# Homo sapiens Protein phosphatase 1 regulatory subunit 7 (PPP1R7) (entries 1 to 262 of 1051)

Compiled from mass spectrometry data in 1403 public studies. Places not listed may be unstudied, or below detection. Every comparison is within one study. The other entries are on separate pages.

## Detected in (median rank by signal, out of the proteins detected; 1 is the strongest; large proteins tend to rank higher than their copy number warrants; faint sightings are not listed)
iPSC-derived retinal pigment epithelium [#280 of 7600 (1 study)]
monocyte-derived mature dendritic cells [#260 of 3900 (1 study)]
perirhinal cortex [#360 of 4900 (1 study)]
prefrontal cortex [#210 of 1600 (3 studies, 68 to 720)]
CA1 region of hippocampus [#390 of 5300 (1 study)]
premotor cortex [#340 of 3700 (1 study)]
entorhinal cortex [#400 of 4800 (1 study)]
RC-K8 cells [#520 of 7800 (1 study)]
sperm [#380 of 3300 (8 studies, middle half 320 to 450)]
VL-17A cells [#520 of 6100 (1 study)]
CD4+CCR6+ T cells [#510 of 5000 (1 study)]
seminal plasma [#200 of 780 (1 study)]
stem cell-derived islets [#520 of 4700 (1 study)]
cardiac organoids [#550 of 5200 (2 studies, 49 to 1000)]
TT cells [#680 of 8100 (1 study)]
OCI-Ly1 cells [#680 of 7900 (1 study)]
mammary epithelial and breast cancer cell lines [#510 of 4300 (1 study)]
cultured adipocytes [#610 of 6000 (1 study)]
iPSC-derived midbrain dopaminergic neurons [#660 of 6800 (2 studies, 490 to 820)]
lentoid bodies [#750 of 8700 (1 study)]
semen [#300 of 1300 (2 studies, 280 to 330)]
mesangial cells [#710 of 6800 (1 study)]
kidney tubular epithelial cells [#830 of 9200 (1 study)]
intestinal epithelial cell monolayers [#640 of 5500 (1 study)]
2-cell embryo [#680 of 6100 (1 study)]
CD8+ CAR-T cells [#700 of 6400 (1 study)]
pericytes (Homo sapiens with Human immunodeficiency virus 1 with Severe acute respiratory syndrome coronavirus 2) [#710 of 6500 (1 study)]
brain [#610 of 4700 (5 studies, 310 to 840)]
midbrain organoids [#600 of 4400 (2 studies, 470 to 730)]
COR-L24 cells [#840 of 8500 (1 study)]
dentate gyrus [#640 of 4900 (1 study)]
pericytes (Homo sapiens with Severe acute respiratory syndrome coronavirus 2) [#740 of 6500 (1 study)]
HFFF-TERT fibroblasts (Homo sapiens with human cytomegalovirus) [#700 of 5800 (1 study)]
gingival fibroblasts (Homo sapiens with Human alphaherpesvirus 1) [#660 of 5200 (1 study)]
placenta barrier model [#770 of 7000 (1 study)]
hCMEC/D3 cells [#690 of 5500 (2 studies, 320 to 1100)]
glioblastoma tumor [#520 of 3100 (1 study)]
synovial membrane [#780 of 7000 (1 study)]
coronary artery smooth muscle cells [#570 of 3600 (2 studies, 520 to 620)]
kidney tubulointerstitium [#780 of 6800 (1 study)]
substantia nigra [#550 of 3200 (4 studies, 440 to 640)]
memory T cells [#720 of 5500 (1 study)]
mature monocyte-derived dendritic cells (Homo sapiens with human herpesvirus 2) [#600 of 3800 (1 study)]
frontal cortex [#570 of 3500 (6 studies, 370 to 970)]
dorsolateral prefrontal cortex [#520 of 2800 (1 study)]
germinal vesicle oocytes [#760 of 6000 (1 study)]
MCF7 and T47D cells [#840 of 7400 (1 study)]
olfactory neuroepithelial cells [#530 of 2900 (1 study)]
monocyte-derived mature dendritic cells (Homo sapiens with Human alphaherpesvirus 2) [#610 of 3900 (1 study)]
cerebral cortex [#660 of 4600 (6 studies, 420 to 1600)]
amygdala [#410 of 1700 (1 study)]
liver spheroids [#760 of 5900 (1 study)]
differentiated neural progenitor cells [#760 of 5900 (1 study)]
leukemic stem/progenitor cells [#880 of 7800 (1 study)]
HCA2 fibroblasts [#440 of 2000 (1 study)]
mobilized peripheral blood CD34+ cells [#910 of 8300 (1 study)]
medulloblastoma tumor [#910 of 8300 (1 study)]
spleen [#570 of 3200 (1 study)]
red blood cells [#280 of 760 (5 studies, 220 to 320)]
dermal lymphatic endothelial cells [#690 of 4600 (1 study)]
soleus muscle [#700 of 4700 (2 studies, 540 to 850)]
iPSC-derived dopaminergic neurons [#950 of 8800 (1 study)]
NB1 cells [#940 of 8300 (2 studies, 670 to 1200)]
lymphoblastoid cells [#620 of 3600 (2 studies, 580 to 670)]
decidua [#450 of 1900 (1 study)]
cortical organoids [#730 of 4900 (4 studies, 320 to 890)]
hippocampus [#680 of 4100 (4 studies, 400 to 790)]
medulloblastoma [#940 of 7700 (2 studies, 880 to 990)]
KBM-7 cells [#940 of 7500 (1 study)]
ABC-1 cells [#630 of 3300 (1 study)]
iPSC-derived neurons [#890 of 6800 (6 studies, 540 to 2300)]
MOLT-4 cells [#820 of 5600 (2 studies, 590 to 1000)]
cerebellar cortex [#420 of 1500 (1 study)]
skin organoid epidermis [#920 of 7100 (1 study)]
SW1463 cells [#1000 of 8600 (1 study)]
naive T cells [#820 of 5400 (1 study)]
cerebellum [#680 of 3700 (5 studies, 490 to 1200)]
temporal cortex [#770 of 4800 (2 studies, 610 to 930)]
tumor-associated macrophages [#760 of 4700 (2 studies, 450 to 1100)]
reticulocytes [#390 of 1200 (1 study)]
monocyte-derived mature dendritic cells (Homo sapiens with Human alphaherpesvirus 1) [#710 of 3900 (1 study)]
Purkinje cells [#660 of 3400 (1 study)]
H1299 cells [#980 of 7300 (3 studies, 410 to 1400)]
chronic lymphocytic leukemia cells [#710 of 3800 (3 studies, 660 to 1000)]
LNCaP AI cells [#940 of 6700 (1 study)]
stem cell-derived cardiomyocyte aggregates [#730 of 4000 (1 study)]
kidney tubules [#820 of 5000 (1 study)]
pericytes [#940 of 6500 (1 study)]
temporal lobe [#710 of 3800 (1 study)]
teratoma [#680 of 3400 (1 study)]
BJ-5ta cells [#940 of 6400 (1 study)]
iPSC-derived macrophages [#790 of 4500 (4 studies, 650 to 1100)]
left atrium [#850 of 5300 (1 study)]
tear fluid and conjunctival cells [#390 of 1100 (1 study)]
hippocampal graft (Homo sapiens with Mus musculus) [#1000 of 7600 (1 study)]
telencephalic organoids [#920 of 5900 (1 study)]
fibroblasts [#1000 of 6800 (5 studies, 670 to 2900)]
OECM-1 cells [#990 of 6700 (1 study)]
induced neurons [#930 of 5900 (5 studies, 520 to 1800)]
OPM-2 cells [#1100 of 8100 (1 study)]
left ventricle [#870 of 5000 (5 studies, 830 to 1200)]
fibroblasts (Homo sapiens with Murine respirovirus) [#1000 of 7300 (1 study)]
CD34+ hematopoietic stem/progenitor cells [#1000 of 7000 (1 study)]
middle temporal gyrus [#700 of 3200 (1 study)]
PNT1A cells [#900 of 5300 (1 study)]
adipocytes [#750 of 3700 (2 studies, 700 to 810)]
tear fluid [#640 of 2700 (6 studies, 560 to 980)]
right atrium [#900 of 5200 (2 studies, 880 to 920)]
low-grade serous ovarian cancer cells [#720 of 3400 (1 study)]
cardiac endothelial cells [#1100 of 8400 (1 study)]
sensorimotor cortex [#710 of 3200 (1 study)]
patient-derived tumoroids [#1000 of 6600 (1 study)]
iPSC-derived myoblasts [#950 of 5700 (1 study)]
T2 cells [#860 of 4700 (1 study)]
GAMG cells [#1100 of 7000 (2 studies, 700 to 1400)]
WaGa cells (Homo sapiens with Merkel cell polyomavirus) [#810 of 4200 (1 study)]
bone marrow leukemic blasts [#590 of 2200 (1 study)]
aortic smooth muscle cells [#920 of 5300 (1 study)]
lens [#380 of 880 (2 studies, 350 to 400)]
AML blasts [#970 of 5800 (2 studies, 730 to 1200)]
pleura [#950 of 5500 (1 study)]
oocytes [#560 of 1900 (1 study)]
vertebra [#980 of 5700 (1 study)]
KM12L4a cells [#980 of 5600 (1 study)]
synovial fibroblasts [#1000 of 6000 (1 study)]
lymphoma cell lines [#1300 of 9100 (1 study)]
Tig120 fibroblasts [#770 of 3500 (1 study)]
saliva [#420 of 1000 (1 study)]
BJ fibroblasts [#660 of 2500 (1 study)]
nucleus pulposus [#380 of 830 (1 study)]
NT2-D1 cells [#920 of 4800 (1 study)]
regulatory T cells [#730 of 3100 (1 study)]
HEK293T cells (Homo sapiens with Severe acute respiratory syndrome coronavirus 2) [#960 of 5200 (1 study)]
monocyte-derived dendritic cells [#610 of 2100 (1 study)]
LS180 cells [#1400 of 11000 (1 study)]
medulla oblongata [#720 of 2900 (1 study)]
bone marrow mesenchymal stem cells [#840 of 4000 (3 studies, 780 to 1600)]
MV4-11 cells [#1100 of 6300 (6 studies, 500 to 1700)]
high-grade glioma [#780 of 3500 (2 studies, 510 to 1000)]
right atrial appendage [#840 of 3900 (1 study)]
lung tumor [#920 of 4700 (5 studies, 850 to 2000)]
colon goblet cells [#1100 of 6800 (1 study)]
skin fibroblasts [#840 of 3900 (8 studies, middle half 750 to 1000)]
SK-N-BE(2) cells [#1100 of 6600 (2 studies, 710 to 1500)]
skeletal muscle myotubes [#790 of 3400 (2 studies, 780 to 800)]
thyroid gland [#870 of 4100 (2 studies, 770 to 970)]
left ventricle myocardium [#560 of 1700 (2 studies, 450 to 680)]
CD8+ T cell clones [#720 of 2800 (1 study)]
KM12C cells [#1100 of 6800 (1 study)]
SGBS preadipocytes [#700 of 2600 (1 study)]
dermal fibroblasts [#1000 of 5300 (10 studies, middle half 850 to 1200)]
microglia [#1200 of 7200 (1 study)]
CD3+ T cells [#760 of 3100 (1 study)]
ocular surface [#550 of 1600 (1 study)]
H441 cells [#1200 of 7600 (3 studies, 1100 to 1900)]
melanoma tumor [#720 of 2700 (1 study)]
breast tumor [#880 of 4100 (7 studies, 810 to 1700)]
rectal cancer [#870 of 4000 (1 study)]
conventional CD4+ T cells [#760 of 3000 (1 study)]
seminal vesicle [#590 of 1800 (1 study)]
prostate [#700 of 2500 (3 studies, 690 to 910)]
thymus [#770 of 3100 (1 study)]
iPSC-derived microglia [#960 of 4800 (4 studies, 880 to 1100)]
pancreatic islets [#950 of 4700 (3 studies, 950 to 1300)]
MD55A3 cells [#1200 of 7700 (1 study)]
Jurkat cells [#1000 of 5600 (19 studies, middle half 760 to 1200)]
HFFF2 cells [#1100 of 6700 (1 study)]
iPSC-derived neural cells [#1300 of 8300 (1 study)]
hTERT RPE-1 cells [#1200 of 7100 (3 studies, 1000 to 1300)]
EGI-1 cells [#1100 of 5800 (1 study)]
SaOS-2 cells [#1200 of 7000 (1 study)]
pancreatic duct-like organoids [#1000 of 5200 (2 studies, 830 to 1200)]
HFFF2 cells (Homo sapiens with Human betaherpesvirus 5) [#1200 of 6800 (1 study)]
cardiac fibroblasts [#790 of 3200 (2 studies, 650 to 940)]
OE19 cells [#800 of 3200 (1 study)]
melanoma [#1200 of 7300 (3 studies, 480 to 1400)]
dermal microvascular endothelial cells [#1200 of 6700 (2 studies, 1100 to 1200)]
liver endothelial cells [#1300 of 8400 (1 study)]
jejunal enteroids [#1200 of 6700 (1 study)]
SCC61 cells [#820 of 3300 (1 study)]
low-grade serous ovarian carcinoma cell lines [#1000 of 5500 (1 study)]
HT-29 cells [#1200 of 7100 (6 studies, 860 to 3000)]
fibroblasts (Homo sapiens with human cytomegalovirus) [#1200 of 6600 (1 study)]
neutrophils [#790 of 3100 (4 studies, 680 to 1100)]
blastocyst [#1100 of 5800 (1 study)]
HepAD38 cells [#950 of 4400 (1 study)]
LP-1 cells [#1300 of 8100 (1 study)]
blood outgrowth endothelial cells [#1300 of 8300 (1 study)]
H4 cells [#1000 of 5100 (1 study)]
peripheral blood mononuclear cells [#1100 of 6100 (4 studies, 520 to 1400)]
articular chondrocytes [#1200 of 7200 (1 study)]
HMy2.C1R cells [#1300 of 7700 (1 study)]
intestinal organoid monolayers (Homo sapiens with microbial community) [#1200 of 6300 (1 study)]
IMR-32 cells [#820 of 3200 (1 study)]
brainstem [#920 of 4000 (1 study)]
olfactory bulb [#800 of 3000 (2 studies, 420 to 1200)]
neurons [#1100 of 5800 (1 study)]
enteroids [#1200 of 6300 (1 study)]
monocyte-derived macrophages [#910 of 3900 (10 studies, middle half 840 to 1100)]
brain endothelial cells [#1400 of 8500 (1 study)]
THP-1 macrophages [#930 of 4000 (10 studies, middle half 850 to 1300)]
coronary artery endothelial cells [#920 of 3900 (4 studies, 540 to 1400)]
white matter [#740 of 2600 (5 studies, 440 to 1000)]
H4 neuroglioma cells [#860 of 3500 (1 study)]
MEG-01 cells [#1300 of 7300 (2 studies, 1200 to 1300)]
pancreatic tumor epithelium [#830 of 3200 (1 study)]
lung microvascular endothelial cells [#1000 of 4600 (1 study)]
cartilage chondrocytes [#820 of 3100 (1 study)]
cancer-associated fibroblasts [#1200 of 6700 (2 studies, 1100 to 1300)]
22Rv1 cells [#1100 of 5100 (8 studies, middle half 730 to 1600)]
induced regulatory T cells [#870 of 3500 (1 study)]
BT-474 cells [#1100 of 5800 (4 studies, 420 to 1500)]
testis [#920 of 3900 (2 studies, 740 to 1100)]
CD8+ T cells [#780 of 2800 (2 studies, 720 to 850)]
organotypic epidermis [#1200 of 6700 (1 study)]
activated CD4+ T cells [#870 of 3400 (1 study)]
kidney endothelial cells [#1400 of 8500 (1 study)]
lung endothelial cells [#1400 of 8500 (1 study)]
RPE1 cells [#930 of 3800 (4 studies, 660 to 1100)]
double-positive cells [#1100 of 5800 (1 study)]
jejunal mucosa [#1200 of 6400 (1 study)]
1321N1 cells [#1600 of 11000 (1 study)]
SD-1 cells [#1100 of 5700 (1 study)]
retina [#960 of 4100 (2 studies, 910 to 1000)]
iPSC-derived astrocytes (Homo sapiens with JC polyomavirus) [#1300 of 7600 (1 study)]
mitral valve [#820 of 3000 (1 study)]
SK-HEP-1 cells [#910 of 3600 (1 study)]
iPSC-derived neuronal cells [#1300 of 7600 (1 study)]
K029A cells [#1200 of 6600 (1 study)]
valve interstitial cells [#1300 of 7600 (1 study)]
mature monocyte-derived dendritic cells (Homo sapiens with human herpesvirus 1) [#930 of 3800 (1 study)]
pancreas [#900 of 3600 (6 studies, 650 to 1400)]
neural progenitor cells [#950 of 4000 (6 studies, 460 to 1500)]
low-density neutrophils [#860 of 3200 (1 study)]
MDA-MB-415 cells [#960 of 4000 (1 study)]
paraganglioma [#890 of 3500 (1 study)]
LX-2 cells [#1300 of 7300 (2 studies)]
heart left ventricle [#840 of 3100 (5 studies, 670 to 1400)]
hepatocyte-like cells [#870 of 3300 (1 study)]
exocrine pancreas [#1200 of 5800 (2 studies, 820 to 1500)]
brain microvascular endothelial cells [#1100 of 4900 (5 studies, 380 to 1300)]
KM12SM cells [#1200 of 6700 (1 study)]
kidney [#860 of 3200 (7 studies, 660 to 1400)]
iPSC-derived cortical neurons [#1100 of 5500 (2 studies, 870 to 1400)]
blood [#690 of 2100 (2 studies, 480 to 900)]
endothelial cells [#1000 of 4300 (1 study)]
adrenal gland [#1200 of 6300 (3 studies, 990 to 2000)]
cholangiocytes [#1300 of 7500 (1 study)]
peripheral blood leukocytes [#980 of 4100 (1 study)]
HUVEC [#1200 of 6500 (5 studies, 1100 to 1800)]
lateral ganglionic eminence [#430 of 770 (1 study)]
LM2 cells [#1300 of 7400 (1 study)]
JeKo-1 cells [#1100 of 5500 (1 study)]
colorectal adenoma [#1100 of 5200 (2 studies, 930 to 1300)]
HFF-1 cells [#1100 of 4700 (4 studies, 940 to 1300)]
Calu-3 cells (Homo sapiens with Severe acute respiratory syndrome coronavirus 2) [#1300 of 7400 (4 studies, 1200 to 2100)]
LS1034 cells [#1400 of 7900 (1 study)]
colorectal cancer organoids [#1200 of 6200 (3 studies, 820 to 1500)]
trophectoderm stem cells [#850 of 3000 (1 study)]
NB4 cells [#1100 of 4900 (2 studies, 570 to 1600)]
pelvis [#1100 of 5400 (1 study)]
trophoblast stem cells [#1100 of 5200 (2 studies, 820 to 1400)]